## JAK1 Tyrosine-protein kinase, Gallus gallus [F1NMJ9]

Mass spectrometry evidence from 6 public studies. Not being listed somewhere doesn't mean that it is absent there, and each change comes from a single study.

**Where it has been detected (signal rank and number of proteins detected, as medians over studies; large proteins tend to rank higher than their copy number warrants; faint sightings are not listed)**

* bursa of Fabricius (Gallus gallus with Reticuloendotheliosis virus); rank 1700 of 5600 (1 study)
* DT40 cells; rank 2400 of 5100 (2 studies, 2000 to 2800)
* chondrogenic micromass culture; rank 3700 of 5900 (1 study)
* brain; rank 4300 of 6300 (1 study)

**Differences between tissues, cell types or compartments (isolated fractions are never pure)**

* migrasomes (collagen) vs cell body, in Gallus gallus embryo cells: 2× higher (n=3)